PF3D7_1209700 – Transmembrane protein, Plasmodium falciparum

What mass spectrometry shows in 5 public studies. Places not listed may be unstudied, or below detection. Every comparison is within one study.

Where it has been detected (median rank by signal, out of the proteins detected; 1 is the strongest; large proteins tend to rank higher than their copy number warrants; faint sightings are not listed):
  gametocytes — #1000 of 4300 (1 study)
  stage V gametocytes — #1400 of 2300 (1 study)
  cultured cells — #2000 of 3800 (2 studies, 1800 to 2200)
  asexual blood stage (Plasmodium falciparum with Homo sapiens) — #3700 of 5900 (1 study)

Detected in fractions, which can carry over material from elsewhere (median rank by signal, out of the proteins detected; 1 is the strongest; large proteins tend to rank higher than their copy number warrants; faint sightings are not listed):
  gametocytes, 35-45% sucrose fraction — #280 of 1700 (1 study)
  gametocytes, 25-35% sucrose fraction — #320 of 1600 (1 study)